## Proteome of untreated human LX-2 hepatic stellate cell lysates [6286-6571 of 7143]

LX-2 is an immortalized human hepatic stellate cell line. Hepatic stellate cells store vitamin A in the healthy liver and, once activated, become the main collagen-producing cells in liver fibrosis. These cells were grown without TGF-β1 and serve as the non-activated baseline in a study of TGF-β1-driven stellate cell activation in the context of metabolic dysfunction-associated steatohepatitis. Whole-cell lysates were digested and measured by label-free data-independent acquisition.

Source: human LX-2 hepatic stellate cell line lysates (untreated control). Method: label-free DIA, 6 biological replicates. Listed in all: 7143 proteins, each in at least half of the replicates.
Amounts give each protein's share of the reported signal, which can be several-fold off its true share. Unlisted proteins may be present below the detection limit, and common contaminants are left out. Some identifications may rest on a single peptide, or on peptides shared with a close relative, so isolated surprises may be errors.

| gene | name | amount (ppm) | detected in |
| --- | --- | --- | --- |
| LAMA2 | Laminin subunit alpha-2 | 6.6 | 4/6 |
| REEP6 | Receptor expression-enhancing protein 6 | 6.6 | 6/6 |
| ANKRD39 | Ankyrin repeat domain-containing protein 39 | 6.5 | 5/6 |
| PRKCZ | Protein kinase C zeta type | 6.5 | 6/6 |
| TSPAN4 | Tetraspanin-4 | 6.5 | 5/6 |
| CUX2 | Homeobox protein cut-like 2 | 6.5 | 6/6 |
| SIK2 | Serine/threonine-protein kinase SIK2 | 6.5 | 6/6 |
| ARHGAP33 | Rho GTPase-activating protein 33 | 6.5 | 6/6 |
| AP4S1 | AP-4 complex subunit sigma-1 | 6.5 | 6/6 |
| ZCCHC3 | Zinc finger CCHC domain-containing protein 3 | 6.5 | 6/6 |
| GTF2H3 | General transcription factor IIH subunit 3 | 6.5 | 6/6 |
| NID2 | Nidogen-2 | 6.5 | 6/6 |
| SMIM7 | Small integral membrane protein 7 | 6.5 | 5/6 |
| HGSNAT | Heparan-alpha-glucosaminide N-acetyltransferase | 6.5 | 6/6 |
| GINM1 | Glycoprotein integral membrane protein 1 | 6.5 | 6/6 |
| INSR | Insulin receptor | 6.5 | 6/6 |
| RB1CC1 | RB1-inducible coiled-coil protein 1 | 6.4 | 6/6 |
| CARD6 | Caspase recruitment domain-containing protein 6 | 6.4 | 6/6 |
| NGFR | Tumor necrosis factor receptor superfamily member 16 | 6.4 | 6/6 |
| CARNMT1 | Carnosine N-methyltransferase | 6.4 | 6/6 |
| MCL1 | Induced myeloid leukemia cell differentiation protein Mcl-1 | 6.4 | 6/6 |
| SEC11C | Signal peptidase complex catalytic subunit SEC11C | 6.4 | 6/6 |
| RFXAP | Regulatory factor X-associated protein | 6.4 | 6/6 |
| NKAP | NF-kappa-B-activating protein | 6.4 | 6/6 |
| TGFB2 | Transforming growth factor beta-2 proprotein | 6.4 | 6/6 |
| DIPK2A | Divergent protein kinase domain 2A | 6.4 | 6/6 |
| PATZ1 | POZ-, AT hook-, and zinc finger-containing protein 1 | 6.4 | 5/6 |
| SURF6 | Surfeit locus protein 6 | 6.4 | 6/6 |
| AVL9 | Late secretory pathway protein AVL9 homolog | 6.4 | 5/6 |
| ALDH1L2 | Mitochondrial 10-formyltetrahydrofolate dehydrogenase | 6.4 | 6/6 |
| ARL6 | ADP-ribosylation factor-like protein 6 | 6.3 | 6/6 |
| SH2D5 | SH2 domain-containing protein 5 | 6.3 | 6/6 |
| PGPEP1 | Pyroglutamyl-peptidase 1 | 6.3 | 6/6 |
| REEP1 | Receptor expression-enhancing protein 1 | 6.3 | 6/6 |
| CENPA | Histone H3-like centromeric protein A | 6.3 | 6/6 |
| SLC25A15 | Mitochondrial ornithine transporter 1 | 6.3 | 5/6 |
| UTP20 | Small subunit processome component 20 homolog | 6.3 | 6/6 |
| UBE2F | NEDD8-conjugating enzyme UBE2F | 6.3 | 6/6 |
| ALG13 | UDP-N-acetylglucosamine transferase subunit ALG13 | 6.3 | 4/6 |
| TMEM63A | Mechanosensitive cation channel TMEM63A | 6.3 | 6/6 |
| ZNF800 | Zinc finger protein 800 | 6.3 | 6/6 |
| DENND2B | DENN domain-containing protein 2B | 6.3 | 6/6 |
| DHX33 | ATP-dependent RNA helicase DHX33 | 6.3 | 6/6 |
| CBX8 | Chromobox protein homolog 8 | 6.3 | 6/6 |
| SREBF2 | Sterol regulatory element-binding protein 2 | 6.3 | 5/6 |
| SYF2 | Pre-mRNA-splicing factor SYF2 | 6.3 | 6/6 |
| DPH2 | 2-(3-amino-3-carboxypropyl)histidine synthase subunit 2 | 6.3 | 6/6 |
| CCNL2 | Cyclin-L2 | 6.3 | 6/6 |
| CAMKMT | Calmodulin-lysine N-methyltransferase | 6.3 | 6/6 |
| APC | Adenomatous polyposis coli protein | 6.3 | 6/6 |
| STK3 | Serine/threonine-protein kinase 3 | 6.3 | 6/6 |
| ALKBH6 | Probable RNA/DNA demethylase ALKBH6 | 6.3 | 6/6 |
| NGEF | Ephexin-1 | 6.3 | 6/6 |
| NR1H2 | Oxysterols receptor LXR-beta | 6.3 | 6/6 |
| RLIG1 | RNA ligase 1 | 6.3 | 6/6 |
| RAB3IL1 | Guanine nucleotide exchange factor for Rab-3A | 6.3 | 6/6 |
| FEZ2 | Fasciculation and elongation protein zeta-2 | 6.3 | 5/6 |
| HDHD2 | Haloacid dehalogenase-like hydrolase domain-containing protein 2 | 6.2 | 6/6 |
| IGF1R | Insulin-like growth factor 1 receptor | 6.2 | 6/6 |
| MCUR1 | Mitochondrial calcium uniporter regulator 1 | 6.2 | 6/6 |
| CROT | Peroxisomal carnitine O-octanoyltransferase | 6.2 | 6/6 |
| ASNSD1 | Asparagine synthetase domain-containing protein 1 | 6.2 | 6/6 |
| RNF115 | E3 ubiquitin-protein ligase RNF115 | 6.2 | 5/6 |
| GLRX2 | Glutaredoxin-2, mitochondrial | 6.2 | 5/6 |
| MFN1 | Mitofusin-1 | 6.2 | 6/6 |
| ESS2 | Splicing factor ESS-2 homolog | 6.2 | 6/6 |
| TMEM63B | Mechanosensitive cation channel TMEM63B | 6.2 | 6/6 |
| MRPL52 | Large ribosomal subunit protein mL52 | 6.2 | 6/6 |
| SUPT3H | Transcription initiation protein SPT3 homolog | 6.2 | 6/6 |
| SEPTIN5 | Septin-5 | 6.2 | 5/6 |
| SENP8 | Sentrin-specific protease 8 | 6.1 | 6/6 |
| CTF1 | Cardiotrophin-1 | 6.1 | 6/6 |
| ACAD10 | Acyl-CoA dehydrogenase family member 10 | 6.1 | 6/6 |
| GSTM3 | Glutathione S-transferase Mu 3 | 6.1 | 6/6 |
| RCBTB1 | RCC1 and BTB domain-containing protein 1 | 6.1 | 6/6 |
| RND3 | Rho-related GTP-binding protein RhoE | 6.1 | 6/6 |
| LRRC14 | Leucine-rich repeat-containing protein 14 | 6.1 | 6/6 |
| ABCD1 | ATP-binding cassette sub-family D member 1 | 6.1 | 6/6 |
| B4GALT4 | Beta-1,4-galactosyltransferase 4 | 6.1 | 5/6 |
| PIAS1 | E3 SUMO-protein ligase PIAS1 | 6.1 | 5/6 |
| TMEM200A | Transmembrane protein 200A | 6.1 | 4/6 |
| JMY | Junction-mediating and -regulatory protein | 6.1 | 5/6 |
| C3orf38 | Uncharacterized protein C3orf38 | 6.1 | 6/6 |
| STAMBPL1 | AMSH-like protease | 6.1 | 6/6 |
| POMT1 | Protein O-mannosyl-transferase 1 | 6.1 | 6/6 |
| CACNB3 | Voltage-dependent L-type calcium channel subunit beta-3 | 6.1 | 6/6 |
| SELENOS | Selenoprotein S | 6 | 3/6 |
| RAB39B | Ras-related protein Rab-39B | 6 | 6/6 |
| RUSC1 | AP-4 complex accessory subunit RUSC1 | 6 | 6/6 |
| NKRF | NF-kappa-B-repressing factor | 6 | 6/6 |
| RASSF3 | Ras association domain-containing protein 3 | 6 | 6/6 |
| VRK3 | Serine/threonine-protein kinase VRK3 | 6 | 6/6 |
| SYT1 | Synaptotagmin-1 | 6 | 6/6 |
| CD274 | Programmed cell death 1 ligand 1 | 6 | 5/6 |
| ASB3 | Ankyrin repeat and SOCS box protein 3 | 6 | 6/6 |
| PTPRS | Receptor-type tyrosine-protein phosphatase S | 6 | 6/6 |
| ZC3H12A | Endoribonuclease ZC3H12A | 6 | 4/6 |
| CACUL1 | CDK2-associated and cullin domain-containing protein 1 | 5.9 | 6/6 |
| ATP8B1 | Phospholipid-transporting ATPase IC | 5.9 | 6/6 |
| PLCD3 | 1-phosphatidylinositol 4,5-bisphosphate phosphodiesterase delta-3 | 5.9 | 6/6 |
| ZDHHC13 | Palmitoyltransferase ZDHHC13 | 5.9 | 4/6 |
| GRK5 | G protein-coupled receptor kinase 5 | 5.9 | 6/6 |
| PLEKHO1 | Pleckstrin homology domain-containing family O member 1 | 5.9 | 6/6 |
| RASA2 | Ras GTPase-activating protein 2 | 5.9 | 6/6 |
| HLA-E | HLA class I histocompatibility antigen, alpha chain E | 5.9 | 4/6 |
| MIB2 | E3 ubiquitin-protein ligase MIB2 | 5.9 | 6/6 |
| AP5Z1 | AP-5 complex subunit zeta-1 | 5.9 | 6/6 |
| SIK3 | Serine/threonine-protein kinase SIK3 | 5.9 | 6/6 |
| UBASH3A | Ubiquitin-associated and SH3 domain-containing protein A | 5.9 | 5/6 |
| PIK3C2A | Phosphatidylinositol 4-phosphate 3-kinase C2 domain-containing subunit alpha | 5.9 | 6/6 |
| LRP11 | Low-density lipoprotein receptor-related protein 11 | 5.9 | 5/6 |
| PPP1R9B | Neurabin-2 | 5.9 | 5/6 |
| CNIH1 | Protein cornichon homolog 1 | 5.9 | 4/6 |
| LPIN3 | Phosphatidate phosphatase LPIN3 | 5.9 | 6/6 |
| RTN4R | Reticulon-4 receptor | 5.9 | 3/6 |
| PIBF1 | Progesterone-induced-blocking factor 1 | 5.9 | 6/6 |
| ESF1 | ESF1 homolog | 5.9 | 5/6 |
| RALGAPA1 | Ral GTPase-activating protein subunit alpha-1 | 5.9 | 6/6 |
| TSHZ3 | Teashirt homolog 3 | 5.9 | 6/6 |
| STK25 | Serine/threonine-protein kinase 25 | 5.9 | 6/6 |
| AP5S1 | AP-5 complex subunit sigma-1 | 5.9 | 6/6 |
| PPP1R3D | Protein phosphatase 1 regulatory subunit 3D | 5.9 | 5/6 |
| TYW3 | tRNA wybutosine-synthesizing protein 3 homolog | 5.9 | 6/6 |
| TSPYL2 | Testis-specific Y-encoded-like protein 2 | 5.8 | 5/6 |
| AGPAT2 | 1-acyl-sn-glycerol-3-phosphate acyltransferase beta | 5.8 | 6/6 |
| RALGAPA2 | Ral GTPase-activating protein subunit alpha-2 | 5.8 | 6/6 |
| NHLRC3 | NHL repeat-containing protein 3 | 5.8 | 5/6 |
| PDK1 | [Pyruvate dehydrogenase (acetyl-transferring)] kinase isozyme 1, mitochondrial | 5.8 | 6/6 |
| PJA2 | E3 ubiquitin-protein ligase Praja-2 | 5.8 | 5/6 |
| POLE2 | DNA polymerase epsilon subunit 2 | 5.8 | 6/6 |
| MND1 | Meiotic nuclear division protein 1 homolog | 5.8 | 5/6 |
| TECPR2 | Tectonin beta-propeller repeat-containing protein 2 | 5.8 | 6/6 |
| HPS3 | BLOC-2 complex member HPS3 | 5.8 | 6/6 |
| ABHD6 | Monoacylglycerol lipase ABHD6 | 5.8 | 5/6 |
| TK2 | Thymidine kinase 2, mitochondrial | 5.8 | 5/6 |
| FANCG | Fanconi anemia group G protein | 5.8 | 6/6 |
| CMTR2 | Cap-specific mRNA (nucleoside-2'-O-)-methyltransferase 2 | 5.8 | 5/6 |
| PCBD2 | Pterin-4-alpha-carbinolamine dehydratase 2 | 5.8 | 5/6 |
| UPRT | Uracil phosphoribosyltransferase homolog | 5.8 | 6/6 |
| AMACR | Alpha-methylacyl-CoA racemase | 5.8 | 6/6 |
| TYSND1 | Peroxisomal leader peptide-processing protease | 5.7 | 6/6 |
| MMP1 | Interstitial collagenase | 5.7 | 6/6 |
| CDCA5 | Sororin | 5.7 | 5/6 |
| TMEM39B | Transmembrane protein 39B | 5.7 | 6/6 |
| SLC25A19 | Mitochondrial thiamine pyrophosphate carrier | 5.7 | 6/6 |
| LENG8 | Leukocyte receptor cluster member 8 | 5.7 | 6/6 |
| RINT1 | RAD50-interacting protein 1 | 5.7 | 6/6 |
| ZNF592 | Zinc finger protein 592 | 5.7 | 6/6 |
| CLOCK | Circadian locomoter output cycles protein kaput | 5.7 | 6/6 |
| SGF29 | SAGA-associated factor 29 | 5.7 | 6/6 |
| RIOK2 | Serine/threonine-protein kinase RIO2 | 5.7 | 6/6 |
| HOXB7 | Homeobox protein Hox-B7 | 5.7 | 5/6 |
| PKP4 | Plakophilin-4 | 5.7 | 6/6 |
| CTSS | Cathepsin S | 5.7 | 6/6 |
| TCF20 | Transcription factor 20 | 5.7 | 6/6 |
| BLTP3B | Bridge-like lipid transfer protein family member 3B | 5.7 | 6/6 |
| MFSD5 | Molybdate-anion transporter | 5.7 | 6/6 |
| SCML2 | Sex comb on midleg-like protein 2 | 5.7 | 6/6 |
| IFT74 | Intraflagellar transport protein 74 homolog | 5.7 | 6/6 |
| JAG1 | Protein jagged-1 | 5.7 | 6/6 |
| CCNY | Cyclin-Y | 5.7 | 5/6 |
| ALG12 | Dol-P-Man:Man(7)GlcNAc(2)-PP-Dol alpha-1,6-mannosyltransferase | 5.7 | 6/6 |
| EDEM3 | ER degradation-enhancing alpha-mannosidase-like protein 3 | 5.7 | 6/6 |
| AP4B1 | AP-4 complex subunit beta-1 | 5.6 | 6/6 |
| GPSM2 | G-protein-signaling modulator 2 | 5.6 | 5/6 |
| ULBP2 | UL16-binding protein 2 | 5.6 | 5/6 |
| ZNF281 | Zinc finger protein 281 | 5.6 | 5/6 |
| ARL5B | ADP-ribosylation factor-like protein 5B | 5.6 | 6/6 |
| FBXO44 | F-box only protein 44 | 5.6 | 6/6 |
| TCEAL2 | Transcription elongation factor A protein-like 2 | 5.6 | 5/6 |
| DSE | Dermatan-sulfate epimerase | 5.6 | 6/6 |
| EPHB6 | Ephrin type-B receptor 6 | 5.6 | 6/6 |
| SAMD9L | Sterile alpha motif domain-containing protein 9-like | 5.6 | 6/6 |
| ALKBH3 | Alpha-ketoglutarate-dependent dioxygenase alkB homolog 3 | 5.5 | 5/6 |
| POLR3E | DNA-directed RNA polymerase III subunit RPC5 | 5.5 | 6/6 |
| PNMA1 | Paraneoplastic antigen Ma1 | 5.5 | 5/6 |
| RARRES2 | Retinoic acid receptor responder protein 2 | 5.5 | 5/6 |
| RPL7L1 | Ribosomal protein uL30-like | 5.5 | 5/6 |
| ATG4A | Cysteine protease ATG4A | 5.5 | 5/6 |
| LCMT2 | tRNA wybutosine-synthesizing protein 4 | 5.5 | 6/6 |
| CENATAC | Centrosomal AT-AC splicing factor | 5.5 | 6/6 |
| MUS81 | Structure-specific endonuclease subunit MUS81 | 5.5 | 6/6 |
| MIB1 | E3 ubiquitin-protein ligase MIB1 | 5.5 | 6/6 |
| USP12 | Ubiquitin carboxyl-terminal hydrolase 12 | 5.5 | 6/6 |
| SYNM | Synemin | 5.5 | 4/6 |
| IL10RB | Interleukin-10 receptor subunit beta | 5.5 | 3/6 |
| CLN3 | Battenin | 5.5 | 6/6 |
| LDB1 | LIM domain-binding protein 1 | 5.5 | 6/6 |
| BAP1 | Ubiquitin carboxyl-terminal hydrolase BAP1 | 5.5 | 6/6 |
| ZNF618 | Zinc finger protein 618 | 5.5 | 6/6 |
| URGCP | Up-regulator of cell proliferation | 5.5 | 6/6 |
| ZNF143 | Zinc finger protein 143 | 5.5 | 5/6 |
| OXR1 | Oxidation resistance protein 1 | 5.5 | 5/6 |
| IDUA | Alpha-L-iduronidase | 5.5 | 5/6 |
| PCGF2 | Polycomb group RING finger protein 2 | 5.5 | 6/6 |
| POSTN | Periostin | 5.5 | 4/6 |
| CRCP | DNA-directed RNA polymerase III subunit RPC9 | 5.4 | 5/6 |
| ZFP36L2 | mRNA decay activator protein ZFP36L2 | 5.4 | 6/6 |
| CA8 | Carbonic anhydrase-related protein | 5.4 | 3/6 |
| PWP2 | Periodic tryptophan protein 2 homolog | 5.4 | 6/6 |
| TRBV11-2 | T cell receptor beta variable 11-2 | 5.4 | 4/6 |
| ZBTB14 | Zinc finger and BTB domain-containing protein 14 | 5.4 | 5/6 |
| ANKS1B | Ankyrin repeat and sterile alpha motif domain-containing protein 1B | 5.4 | 6/6 |
| FLI1 | Friend leukemia integration 1 transcription factor | 5.4 | 6/6 |
| ZDHHC18 | Palmitoyltransferase ZDHHC18 | 5.4 | 6/6 |
| FBXO42 | F-box only protein 42 | 5.4 | 6/6 |
| TSPAN15 | Tetraspanin-15 | 5.4 | 6/6 |
| PCNT | Pericentrin | 5.4 | 6/6 |
| CTDSP1 | Carboxy-terminal domain RNA polymerase II polypeptide A small phosphatase 1 | 5.4 | 5/6 |
| LMBR1 | Limb region 1 protein homolog | 5.4 | 6/6 |
| LOXL1 | Lysyl oxidase homolog 1 | 5.4 | 4/6 |
| ASB9 | Ankyrin repeat and SOCS box protein 9 | 5.3 | 5/6 |
| UNC13B | Protein unc-13 homolog B | 5.3 | 5/6 |
| SLC7A11 | Cystine/glutamate transporter | 5.3 | 5/6 |
| PHKA1 | Phosphorylase b kinase regulatory subunit alpha, skeletal muscle isoform | 5.3 | 6/6 |
| SEMA5A | Semaphorin-5A | 5.3 | 4/6 |
| COP1 | E3 ubiquitin-protein ligase COP1 | 5.3 | 6/6 |
| POLR3G | DNA-directed RNA polymerase III subunit RPC7 | 5.3 | 5/6 |
| PEX16 | Peroxisomal membrane protein PEX16 | 5.3 | 6/6 |
| MRPL30 | Large ribosomal subunit protein uL30m | 5.3 | 6/6 |
| TRNAU1AP | tRNA selenocysteine 1-associated protein 1 | 5.3 | 6/6 |
| MPLKIP | M-phase-specific PLK1-interacting protein | 5.3 | 6/6 |
| IFT88 | Intraflagellar transport protein 88 homolog | 5.3 | 6/6 |
| COLGALT2 | Procollagen galactosyltransferase 2 | 5.3 | 5/6 |
| RBMXL1 | RNA binding motif protein, X-linked-like-1 | 5.3 | 4/6 |
| FBXL15 | F-box/LRR-repeat protein 15 | 5.3 | 6/6 |
| POM121 | Nuclear envelope pore membrane protein POM 121 | 5.3 | 6/6 |
| TIAM1 | Rho guanine nucleotide exchange factor TIAM1 | 5.3 | 6/6 |
| IFT81 | Intraflagellar transport protein 81 homolog | 5.3 | 6/6 |
| MAF1 | Repressor of RNA polymerase III transcription MAF1 homolog | 5.2 | 6/6 |
| KLC3 | Kinesin light chain 3 | 5.2 | 3/6 |
| FAM53C | Protein FAM53C | 5.2 | 5/6 |
| ARL4C | ADP-ribosylation factor-like protein 4C | 5.2 | 5/6 |
| DNA2 | DNA replication ATP-dependent helicase/nuclease DNA2 | 5.2 | 6/6 |
| IL7R | Interleukin-7 receptor subunit alpha | 5.2 | 4/6 |
| OSBPL10 | Oxysterol-binding protein-related protein 10 | 5.2 | 6/6 |
| B3GNT2 | N-acetyllactosaminide beta-1,3-N-acetylglucosaminyltransferase 2 | 5.2 | 4/6 |
| IFT20 | Intraflagellar transport protein 20 homolog | 5.2 | 5/6 |
| HSF2 | Heat shock factor protein 2 | 5.2 | 5/6 |
| VAMP4 | Vesicle-associated membrane protein 4 | 5.2 | 6/6 |
| SMPD1 | Sphingomyelin phosphodiesterase | 5.2 | 6/6 |
| SDHAF4 | Succinate dehydrogenase assembly factor 4, mitochondrial | 5.2 | 5/6 |
| OTUD5 | OTU domain-containing protein 5 | 5.2 | 5/6 |
| SP2 | Transcription factor Sp2 | 5.2 | 6/6 |
| HECW2 | E3 ubiquitin-protein ligase HECW2 | 5.2 | 5/6 |
| APEX2 | DNA-(apurinic or apyrimidinic site) endonuclease 2 | 5.2 | 6/6 |
| IRF2 | Interferon regulatory factor 2 | 5.2 | 6/6 |
| JMJD1C | Probable JmjC domain-containing histone demethylation protein 2C | 5.2 | 6/6 |
| KCTD14 | BTB/POZ domain-containing protein KCTD14 | 5.2 | 6/6 |
| CDC26 | Anaphase-promoting complex subunit CDC26 | 5.1 | 6/6 |
| BAK1 | Bcl-2 homologous antagonist/killer | 5.1 | 6/6 |
| DNAL1 | Dynein axonemal light chain 1 | 5.1 | 5/6 |
| MED22 | Mediator of RNA polymerase II transcription subunit 22 | 5.1 | 5/6 |
| SLC41A1 | Solute carrier family 41 member 1 | 5.1 | 6/6 |
| PIGN | GPI ethanolamine phosphate transferase 1 | 5.1 | 6/6 |
| CLCN6 | H(+)/Cl(-) exchange transporter 6 | 5.1 | 6/6 |
| SINHCAF | SIN3-HDAC complex-associated factor | 5.1 | 6/6 |
| RAP1GAP2 | Rap1 GTPase-activating protein 2 | 5.1 | 6/6 |
| PPP2R5A | Serine/threonine-protein phosphatase 2A 56 kDa regulatory subunit alpha isoform | 5.1 | 6/6 |
| CLN5 | Bis(monoacylglycero)phosphate synthase CLN5 | 5.1 | 3/6 |
| ABHD4 | (Lyso)-N-acylphosphatidylethanolamine lipase | 5.1 | 6/6 |
| TRIT1 | tRNA dimethylallyltransferase | 5.1 | 6/6 |
| ZNF629 | Zinc finger protein 629 | 5.1 | 6/6 |
| IER5 | Immediate early response gene 5 protein | 5.1 | 6/6 |
| STRIP2 | Striatin-interacting protein 2 | 5.1 | 5/6 |
| SMARCAL1 | SWI/SNF-related matrix-associated actin-dependent regulator of chromatin subfamily A-like protein 1 | 5.1 | 6/6 |
| MTFMT | Methionyl-tRNA formyltransferase, mitochondrial | 5.1 | 6/6 |
| GEMIN2 | Gem-associated protein 2 | 5 | 6/6 |
| MNT | Max-binding protein MNT | 5 | 5/6 |
| NSMCE4A | Non-structural maintenance of chromosomes element 4 homolog A | 5 | 5/6 |
| SGCE | Epsilon-sarcoglycan | 5 | 6/6 |
| DMD | Dystrophin | 5 | 6/6 |
| ABT1 | Activator of basal transcription 1 | 5 | 6/6 |
| CHRDL1 | Chordin-like protein 1 | 5 | 6/6 |
| WDR19 | WD repeat-containing protein 19 | 5 | 6/6 |
| RILPL2 | RILP-like protein 2 | 5 | 6/6 |
| CYP2S1 | Cytochrome P450 2S1 | 5 | 6/6 |
| SLC27A2 | Long-chain fatty acid transport protein 2 | 5 | 6/6 |
| CMTM3 | CKLF-like MARVEL transmembrane domain-containing protein 3 | 5 | 6/6 |
| PGAM4 | Probable phosphoglycerate mutase 4 | 5 | 4/6 |
| PABPC1L | Polyadenylate-binding protein 1-like | 5 | 6/6 |
| FBXW9 | F-box/WD repeat-containing protein 9 | 5 | 5/6 |
| NSMCE3 | Non-structural maintenance of chromosomes element 3 homolog | 5 | 6/6 |
| MSL1 | Male-specific lethal 1 homolog | 5 | 5/6 |
| ZDHHC6 | Palmitoyltransferase ZDHHC6 | 5 | 6/6 |
| SMC6 | Structural maintenance of chromosomes protein 6 | 4.9 | 6/6 |